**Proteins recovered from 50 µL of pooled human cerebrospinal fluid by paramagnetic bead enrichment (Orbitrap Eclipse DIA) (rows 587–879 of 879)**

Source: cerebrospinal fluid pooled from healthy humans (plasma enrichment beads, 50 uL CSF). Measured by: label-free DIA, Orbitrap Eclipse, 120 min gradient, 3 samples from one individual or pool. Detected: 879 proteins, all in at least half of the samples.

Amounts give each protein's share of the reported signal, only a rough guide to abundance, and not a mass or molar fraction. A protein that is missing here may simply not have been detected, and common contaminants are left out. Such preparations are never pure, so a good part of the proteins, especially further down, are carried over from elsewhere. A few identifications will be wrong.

rank	symbol	name	abundance (ppm)	seen in
587	F13A1	Coagulation factor XIII A chain	54	3/3
588	CNTN6	Contactin-6	54	3/3
589	CHST10	Carbohydrate sulfotransferase 10	54	3/3
590	ANXA2	Annexin A2	54	3/3
591	GPLD1	Phosphatidylinositol-glycan-specific phospholipase D	53	3/3
592	MAN2B1	Lysosomal alpha-mannosidase	53	3/3
593	PCSK2	Neuroendocrine convertase 2	53	3/3
594	DNASE2	Deoxyribonuclease-2-alpha	52	3/3
595	SEZ6L2	Seizure 6-like protein 2	52	3/3
596	CAPG	Macrophage-capping protein	51	3/3
597	GDI2	Rab GDP dissociation inhibitor beta	51	3/3
598	IGKV1-8	Immunoglobulin kappa variable 1-8	51	3/3
599	CAMK2B	Calcium/calmodulin-dependent protein kinase type II subunit beta	50	3/3
600	COLEC11	Collectin-11	50	3/3
601	CACNA2D1	Voltage-dependent calcium channel subunit alpha-2/delta-1	50	3/3
602	TRHDE	Thyrotropin-releasing hormone-degrading ectoenzyme	50	3/3
603	TPI1	Triosephosphate isomerase	50	3/3
604	PCDH1	Protocadherin-1	50	3/3
605	NAXE	NAD(P)H-hydrate epimerase	50	3/3
606	GALNT10	Polypeptide N-acetylgalactosaminyltransferase 10	49	3/3
607	GSTO1	Glutathione S-transferase omega-1	49	2/3
608	FLNC	Filamin-C	48	2/3
609	IMPA1	Inositol monophosphatase 1	48	3/3
610	PILRA	Paired immunoglobulin-like type 2 receptor alpha	48	3/3
611	ICOSLG	ICOS ligand	48	3/3
612	DTD1	D-aminoacyl-tRNA deacylase 1	48	3/3
613	SERPINB1	Leukocyte elastase inhibitor	47	3/3
614	SHH	Sonic hedgehog protein	47	3/3
615	ADAM22	Disintegrin and metalloproteinase domain-containing protein 22	47	3/3
616	P0DOX3	Immunoglobulin delta heavy chain	47	3/3
617	SF3A1	Splicing factor 3A subunit 1	47	3/3
618	IGFBP5	Insulin-like growth factor-binding protein 5	46	3/3
619	CHST1	Carbohydrate sulfotransferase 1	46	3/3
620	PCDH8	Protocadherin-8	46	3/3
621	PCYOX1	Prenylcysteine oxidase 1	46	3/3
622	ABCA2	ATP-binding cassette sub-family A member 2	46	2/3
623	CHST6	Carbohydrate sulfotransferase 6	45	3/3
624	SSC5D	Soluble scavenger receptor cysteine-rich domain-containing protein SSC5D	45	3/3
625	GALNT17	Polypeptide N-acetylgalactosaminyltransferase 17	45	3/3
626	DIPK2B	Divergent protein kinase domain 2B	45	3/3
627	HK1	Hexokinase-1	45	3/3
628	FTH1	Ferritin heavy chain	45	3/3
629	ALCAM	CD166 antigen	45	3/3
630	ST13/ST13P4	Hsc70-interacting protein	44	3/3
631	PGM1	Phosphoglucomutase-1	44	3/3
632	TKT	Transketolase	44	3/3
633	HLA-A	HLA class I histocompatibility antigen, A alpha chain	44	3/3
634	HS6ST1	Heparan-sulfate 6-O-sulfotransferase 1	44	3/3
635	HPRT1	Hypoxanthine-guanine phosphoribosyltransferase	43	3/3
636	BCHE	Cholinesterase	43	3/3
637	STAB1	Stabilin-1	43	3/3
638	RAB14	Ras-related protein Rab-14	43	3/3
639	PTK7	Inactive tyrosine-protein kinase 7	43	3/3
640	OLFM2	Noelin-2	42	3/3
641	ARHGDIA	Rho GDP-dissociation inhibitor 1	42	3/3
642	A4GALT	Lactosylceramide 4-alpha-galactosyltransferase	42	3/3
643	GMFB	Glia maturation factor beta	42	3/3
644	CSF1	Macrophage colony-stimulating factor 1	42	3/3
645	PBXIP1	Pre-B-cell leukemia transcription factor-interacting protein 1	42	3/3
646	EBI3	Interleukin-27 subunit beta	42	3/3
647	CLIC1	Chloride intracellular channel protein 1	41	3/3
648	ESD	S-formylglutathione hydrolase	41	3/3
649	IGF2R	Cation-independent mannose-6-phosphate receptor	41	3/3
650	NEU1	Sialidase-1	41	3/3
651	KRT19	Keratin, type I cytoskeletal 19	41	3/3
652	ADAM11	Disintegrin and metalloproteinase domain-containing protein 11	41	3/3
653	CORO1A	Coronin-1A	40	3/3
654	MANBA	Beta-mannosidase	40	3/3
655	UBE2V2	Ubiquitin-conjugating enzyme E2 variant 2	40	3/3
656	TIE1	Tyrosine-protein kinase receptor Tie-1	39	3/3
657	TMEM132E	Transmembrane protein 132E	39	3/3
658	F13B	Coagulation factor XIII B chain	39	3/3
659	DRAXIN	Draxin	39	3/3
660	CALR	Calreticulin	39	3/3
661	APMAP	Adipocyte plasma membrane-associated protein	39	3/3
662	DSG2	Desmoglein-2	39	3/3
663	RNASE4	Ribonuclease 4	39	2/3
664	SERPINA10	Protein Z-dependent protease inhibitor	39	3/3
665	SVIP	Small VCP/p97-interacting protein	38	3/3
666	IGHV4-34	Immunoglobulin heavy variable 4-34	38	3/3
667	SCG5	Neuroendocrine protein 7B2	38	2/3
668	COCH	Cochlin	38	3/3
669	EMILIN1	EMILIN-1	38	3/3
670	MMP17	Matrix metalloproteinase-17	38	2/3
671	MDGA2	MAM domain-containing glycosylphosphatidylinositol anchor protein 2	37	3/3
672	KCTD12	BTB/POZ domain-containing protein KCTD12	37	3/3
673	ADAMTS8	A disintegrin and metalloproteinase with thrombospondin motifs 8	37	3/3
674	ADGRL1	Adhesion G protein-coupled receptor L1	37	3/3
675	SEMA6D	Semaphorin-6D	37	3/3
676	ADGRB2	Adhesion G protein-coupled receptor B2	36	3/3
677	GLA	Alpha-galactosidase A	36	3/3
678	B3GAT3	Galactosylgalactosylxylosylprotein 3-beta-glucuronosyltransferase 3	36	3/3
679	WFDC1	WAP four-disulfide core domain protein 1	36	3/3
680	EFNB2	Ephrin-B2	35	3/3
681	ATP1A1	Sodium/potassium-transporting ATPase subunit alpha-1	35	3/3
682	GALNT13	Polypeptide N-acetylgalactosaminyltransferase 13	35	3/3
683	CSRP1	Cysteine and glycine-rich protein 1	35	3/3
684	NDST1	Bifunctional heparan sulfate N-deacetylase/N-sulfotransferase 1	35	3/3
685	C1QTNF1	Complement C1q tumor necrosis factor-related protein 1	34	3/3
686	PPP1R12C	Protein phosphatase 1 regulatory subunit 12C	34	2/3
687	TRIL	TLR4 interactor with leucine rich repeats	34	3/3
688	GNS	N-acetylglucosamine-6-sulfatase	34	3/3
689	C1QTNF3	Complement C1q tumor necrosis factor-related protein 3	34	3/3
690	BMP1	Bone morphogenetic protein 1	34	3/3
691	RNASE1	Ribonuclease pancreatic	34	3/3
692	IGHV3-73	Immunoglobulin heavy variable 3-73	34	2/3
693	CYRIB	CYFIP-related Rac1 interactor B	34	3/3
694	ANXA1	Annexin A1	33	3/3
695	CADM2	Cell adhesion molecule 2	33	2/3
696	FHL1	Four and a half LIM domains protein 1	33	2/3
697	TMED4	Transmembrane emp24 domain-containing protein 4	33	2/3
698	TUBB	Tubulin beta chain	33	3/3
699	ITGB2	Integrin beta-2	33	3/3
700	ADGRG1	Adhesion G-protein coupled receptor G1	33	3/3
701	XYLT2	Xylosyltransferase 2	33	2/3
702	GALC	Galactocerebrosidase	33	2/3
703	CBR1	Carbonyl reductase [NADPH] 1	33	3/3
704	TFRC	Transferrin receptor protein 1	32	3/3
705	IGKV1-6/IGKV1-12/IGKV1-39/…	Immunoglobulin kappa variable 1-6	32	3/3
706	CSPG4	Chondroitin sulfate proteoglycan 4	32	3/3
707	NPTX2	Neuronal pentraxin-2	32	2/3
708	SNCG	Gamma-synuclein	32	3/3
709	FUT11	GDP-fucose protein O-fucosyltransferase 4	32	3/3
710	MYL6	Myosin light polypeptide 6	32	3/3
711	FUCA2	Plasma alpha-L-fucosidase	32	3/3
712	MATN3	Matrilin-3	32	3/3
713	ADAM15	Disintegrin and metalloproteinase domain-containing protein 15	31	3/3
714	GINM1	Glycoprotein integral membrane protein 1	31	3/3
715	FGL2	Fibroleukin	31	2/3
716	NSF	Vesicle-fusing ATPase	31	3/3
717	SLITRK2	SLIT and NTRK-like protein 2	31	3/3
718	RCN1	Reticulocalbin-1	31	3/3
719	LRP8	Low-density lipoprotein receptor-related protein 8	31	3/3
720	ADAMTS2	A disintegrin and metalloproteinase with thrombospondin motifs 2	31	3/3
721	CSF2RA	Granulocyte-macrophage colony-stimulating factor receptor subunit alpha	31	3/3
722	RIDA	2-iminobutanoate/2-iminopropanoate deaminase	31	3/3
723	ATF6B	Cyclic AMP-dependent transcription factor ATF-6 beta	30	3/3
724	DDAH1	N(G),N(G)-dimethylarginine dimethylaminohydrolase 1	30	3/3
725	COL21A1	Collagen alpha-1(XXI) chain	30	3/3
726	CA10	Carbonic anhydrase-related protein 10	30	3/3
727	DPYSL2	Dihydropyrimidinase-related protein 2	30	3/3
728	TPPP3	Tubulin polymerization-promoting protein family member 3	30	3/3
729	OLFML2B	Olfactomedin-like protein 2B	30	3/3
730	S100A11	Protein S100-A11	29	3/3
731	SDCBP	Syntenin-1	28	3/3
732	GLB1	Beta-galactosidase	28	3/3
733	PCSK1	Neuroendocrine convertase 1	28	3/3
734	IDS	Iduronate 2-sulfatase	28	3/3
735	LSR	Lipolysis-stimulated lipoprotein receptor	28	3/3
736	PCDH10	Protocadherin-10	28	3/3
737	ADGRB3	Adhesion G protein-coupled receptor B3	28	3/3
738	SERPINE1	Plasminogen activator inhibitor 1	27	3/3
739	SUMF2	Inactive C-alpha-formylglycine-generating enzyme 2	27	3/3
740	RBP3	Retinol-binding protein 3	27	3/3
741	UBE2V1	Ubiquitin-conjugating enzyme E2 variant 1	27	2/3
742	VWA1	von Willebrand factor A domain-containing protein 1	27	3/3
743	NHERF1	Na(+)/H(+) exchange regulatory cofactor NHE-RF1	27	3/3
744	CFHR2/CFHR1	Complement factor H-related protein 2	26	2/3
745	PCDH9	Protocadherin-9	26	3/3
746	SELENOF	Selenoprotein F	26	3/3
747	SEMA3F	Semaphorin-3F	25	2/3
748	CST6	Cystatin-M	25	3/3
749	METRN	Meteorin	25	3/3
750	B4GALNT1	Beta-1,4 N-acetylgalactosaminyltransferase 1	25	3/3
751	ITIH3	Inter-alpha-trypsin inhibitor heavy chain H3	24	2/3
752	UBE2N/UBE2NL	Ubiquitin-conjugating enzyme E2 N	24	3/3
753	ENPP5	Ectonucleotide pyrophosphatase/phosphodiesterase family member 5	24	3/3
754	HSPB1	Heat shock protein beta-1	24	3/3
755	TSKU	Tsukushi	24	3/3
756	SFRP2	Secreted frizzled-related protein 2	24	3/3
757	CD109	CD109 antigen	24	2/3
758	LTA4H	Leukotriene A-4 hydrolase	23	2/3
759	AHNAK	Neuroblast differentiation-associated protein AHNAK	23	3/3
760	PRDX6	Peroxiredoxin-6	23	3/3
761	MASP1	Mannan-binding lectin serine protease 1	23	2/3
762	TXNDC5	Thioredoxin domain-containing protein 5	23	3/3
763	DGCR2	Integral membrane protein DGCR2/IDD	23	3/3
764	TXNRD1	Thioredoxin reductase 1, cytoplasmic	23	3/3
765	EEF2	Elongation factor 2	23	3/3
766	PFN2	Profilin-2	23	2/3
767	GPC5	Glypican-5	23	3/3
768	CAPZA2/CAPZA1	F-actin-capping protein subunit alpha-2	22	2/3
769	MIF	Macrophage migration inhibitory factor	22	2/3
770	CCER2	Coiled-coil domain-containing glutamate-rich protein 2	22	3/3
771	LINGO3	Leucine-rich repeat and immunoglobulin-like domain-containing nogo receptor-interacting protein 3	22	3/3
772	EXT1	Exostosin-1	22	3/3
773	PTPRT	Receptor-type tyrosine-protein phosphatase T	22	2/3
774	MXRA8	Matrix remodeling-associated protein 8	21	2/3
775	CPAMD8	C3 and PZP-like alpha-2-macroglobulin domain-containing protein 8	21	3/3
776	GLDN	Gliomedin	21	3/3
777	CALY	Neuron-specific vesicular protein calcyon	21	3/3
778	SYT1	Synaptotagmin-1	20	2/3
779	RNH1	Ribonuclease inhibitor	20	3/3
780	COL28A1	Collagen alpha-1(XXVIII) chain	20	2/3
781	PCDHGC3	Protocadherin gamma-C3	20	3/3
782	KIT	Mast/stem cell growth factor receptor Kit	20	3/3
783	B3GNT9	UDP-GlcNAc:betaGal beta-1,3-N-acetylglucosaminyltransferase 9	20	3/3
784	CPXM1	Probable carboxypeptidase X1	20	3/3
785	GPR37L1	G-protein coupled receptor 37-like 1	20	3/3
786	SMPD1	Sphingomyelin phosphodiesterase	20	3/3
787	LPA	Apolipoprotein(a)	20	3/3
788	GALNT15	Polypeptide N-acetylgalactosaminyltransferase 15	20	3/3
789	TGFB2	Transforming growth factor beta-2 proprotein	19	2/3
790	MIA3	Transport and Golgi organization protein 1 homolog	19	3/3
791	RAB1A/RAB1C/RAB1B	Ras-related protein Rab-1A	19	2/3
792	EXT2	Exostosin-2	19	3/3
793	SCPEP1	Retinoid-inducible serine carboxypeptidase	19	3/3
794	SCUBE1/SCUBE2	Signal peptide, CUB and EGF-like domain-containing protein 1	19	3/3
795	LAMP1	Lysosome-associated membrane glycoprotein 1	19	3/3
796	SEMA3A	Semaphorin-3A	18	3/3
797	PDGFD	Platelet-derived growth factor D	18	3/3
798	SPOCK2	Testican-2	18	2/3
799	ADAM10	Disintegrin and metalloproteinase domain-containing protein 10	18	3/3
800	PGD	6-phosphogluconate dehydrogenase, decarboxylating	18	3/3
801	CPN1	Carboxypeptidase N catalytic chain	17	3/3
802	CHID1	Chitinase domain-containing protein 1	17	2/3
803	LGMN	Legumain	17	3/3
804	SGCE	Epsilon-sarcoglycan	17	2/3
805	ATF6	Cyclic AMP-dependent transcription factor ATF-6 alpha	17	3/3
806	S100A1	Protein S100-A1	17	3/3
807	FIBIN	Fin bud initiation factor homolog	16	3/3
808	TGFB1	Transforming growth factor beta-1 proprotein	16	2/3
809	ABAT	4-aminobutyrate aminotransferase, mitochondrial	16	3/3
810	PTPRG	Receptor-type tyrosine-protein phosphatase gamma	16	3/3
811	ANGPTL2	Angiopoietin-related protein 2	16	2/3
812	FGFBP2	Fibroblast growth factor-binding protein 2	16	2/3
813	AK1	Adenylate kinase isoenzyme 1	16	3/3
814	BOC	Brother of CDO	16	2/3
815	PRDX5	Peroxiredoxin-5, mitochondrial	15	3/3
816	CETP	Cholesteryl ester transfer protein	15	3/3
817	CSTB	Cystatin-B	15	2/3
818	AP2A1	AP-2 complex subunit alpha-1	15	3/3
819	NUDC	Nuclear migration protein nudC	15	2/3
820	MET	Hepatocyte growth factor receptor	15	3/3
821	TBCA	Tubulin-specific chaperone A	14	2/3
822	CD82	CD82 antigen	14	3/3
823	FBP1	Fructose-1,6-bisphosphatase 1	14	3/3
824	EMILIN3	EMILIN-3	14	3/3
825	DMKN	Dermokine	14	3/3
826	FAM3A	Protein FAM3A	14	2/3
827	B4GALT3	Beta-1,4-galactosyltransferase 3	13	3/3
828	ITGAM	Integrin alpha-M	13	2/3
829	EPHB6	Ephrin type-B receptor 6	13	2/3
830	UNC5C	Netrin receptor UNC5C	13	2/3
831	TRH	Pro-thyrotropin-releasing hormone	13	2/3
832	HSPA2	Heat shock-related 70 kDa protein 2	13	2/3
833	CHRDL1	Chordin-like protein 1	13	2/3
834	ACTN4/ACTN1	Alpha-actinin-4	13	3/3
835	AIF1	Allograft inflammatory factor 1	13	2/3
836	LAMP2	Lysosome-associated membrane glycoprotein 2	13	2/3
837	ADM	Pro-adrenomedullin	13	3/3
838	EGFLAM	Pikachurin	13	2/3
839	DHH	Desert hedgehog protein	12	2/3
840	IGHV3-9/IGHV3-43D	Immunoglobulin heavy variable 3-9	12	2/3
841	EPHA6	Ephrin type-A receptor 6	12	2/3
842	TNFSF12	Tumor necrosis factor ligand superfamily member 12	12	3/3
843	FKBP1A	Peptidyl-prolyl cis-trans isomerase FKBP1A	11	2/3
844	PCSK9	Proprotein convertase subtilisin/kexin type 9	11	2/3
845	MEGF9	Multiple epidermal growth factor-like domains protein 9	11	2/3
846	SLITRK5	SLIT and NTRK-like protein 5	11	3/3
847	RMDN3	Regulator of microtubule dynamics protein 3	11	3/3
848	CACHD1	VWFA and cache domain-containing protein 1	10	2/3
849	PSMA2	Proteasome subunit alpha type-2	10	3/3
850	SEMA6C	Semaphorin-6C	10	2/3
851	LRRTM2	Leucine-rich repeat transmembrane neuronal protein 2	9.8	2/3
852	AP2B1	AP-2 complex subunit beta	9.8	2/3
853	GDI1	Rab GDP dissociation inhibitor alpha	9.6	3/3
854	MLEC	Malectin	9.3	2/3
855	ADAM9	Disintegrin and metalloproteinase domain-containing protein 9	9.2	2/3
856	MARCKSL1	MARCKS-related protein	9.1	2/3
857	WSCD2	Sialate:O-sulfotransferase 2	9.1	2/3
858	CNDP2	Cytosolic non-specific dipeptidase	9	2/3
859	DCHS1	Protocadherin-16	8.6	3/3
860	PAMR1	Inactive serine protease PAMR1	8.4	3/3
861	DCBLD1	Discoidin, CUB and LCCL domain-containing protein 1	8.3	2/3
862	B4GALT2	Beta-1,4-galactosyltransferase 2	8.3	2/3
863	SFTPD	Pulmonary surfactant-associated protein D	8.3	2/3
864	MST1	Hepatocyte growth factor-like protein	8.1	2/3
865	DSTN	Destrin	7.8	2/3
866	CAND1	Cullin-associated NEDD8-dissociated protein 1	7.7	2/3
867	DPP6	A-type potassium channel modulatory protein DPP6	7.5	2/3
868	TAGLN3	Transgelin-3	7.4	2/3
869	PXDN	Peroxidasin homolog	7.3	2/3
870	TAC3	Tachykinin-3	7.2	2/3
871	NT5E	5'-nucleotidase	7	2/3
872	STMN3	Stathmin-3	7	2/3
873	MOXD1	DBH-like monooxygenase protein 1	6.9	2/3
874	PPM1L	Protein phosphatase 1L	6.1	3/3
875	H2AC4/H2AC11/H2AC7/…	Histone H2A type 1-B/E	5.9	2/3
876	ANXA5	Annexin A5	5.4	2/3
877	FBLN7	Fibulin-7	4.8	2/3
878	FREM2	FRAS1-related extracellular matrix protein 2	4.6	2/3
879	HSPD1	60 kDa heat shock protein, mitochondrial	3.6	2/3